Macaca mulatta SERPINB13 – Serpin B13 [A0A1D5QF86]

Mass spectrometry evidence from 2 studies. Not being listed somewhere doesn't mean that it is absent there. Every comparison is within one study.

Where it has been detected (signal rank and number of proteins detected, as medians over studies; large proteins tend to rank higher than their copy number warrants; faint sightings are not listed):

  skin of back: #2700 of 5300 (1 study)
  lung: #4200 of 6200 (1 study)

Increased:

  albumin-depleted amniotic fluid from pregnant rhesus macaques; gestation day 135 vs day 85: 1.5-fold (n=7)